# Translation initiation factor SUI1, putative (PF3D7_0813600) in Plasmodium falciparum [Q8IAX2]

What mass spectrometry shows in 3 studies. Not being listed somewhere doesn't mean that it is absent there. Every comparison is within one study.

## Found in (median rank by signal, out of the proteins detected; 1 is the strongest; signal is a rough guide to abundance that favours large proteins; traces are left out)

- cultured cells  rank 1900 of 3800 (2 studies, 1700 to 2100)
- asexual blood stage (Plasmodium falciparum with Homo sapiens)  rank 2500 of 5900 (1 study)
- gametocytes  rank 3200 of 4700 (1 study)